Title: Gallus gallus SRM (Spermidine synthase) [A0A1D5NY06]

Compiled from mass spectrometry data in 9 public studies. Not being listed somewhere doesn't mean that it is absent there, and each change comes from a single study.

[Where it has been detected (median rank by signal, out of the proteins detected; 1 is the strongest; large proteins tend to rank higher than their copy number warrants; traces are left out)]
brain; no. 830 of 6300 (1 study)
DT40 cells; no. 1300 of 5100 (2 studies, 1100 to 1500)
chondrogenic micromass culture; no. 2000 of 5900 (1 study)
midbrain; no. 2100 of 5800 (1 study)
embryonic fibroblasts; no. 1400 of 2300 (1 study)
bursa of Fabricius (Gallus gallus with Reticuloendotheliosis virus); no. 2500 of 5600 (1 study)
liver; no. 2700 of 5300 (1 study)

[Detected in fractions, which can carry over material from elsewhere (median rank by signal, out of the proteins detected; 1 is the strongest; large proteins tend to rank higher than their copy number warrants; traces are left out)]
DT40 cells, chromatin; no. 1000 of 4200 (1 study)

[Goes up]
day 15 vs day 1 of chondrogenic culture — chondrogenic micromass cultures from chicken embryonic limb bud chondroprogenitor cells — 4.4× (n=3)
day 6 vs day 1 of chondrogenic culture — chondrogenic micromass cultures from chicken embryonic limb bud chondroprogenitor cells — 2.7× (n=3)

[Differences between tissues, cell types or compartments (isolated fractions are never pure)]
migrasomes (trypsin) vs cell body — Gallus gallus embryo cells — 1.5× lower (n=2)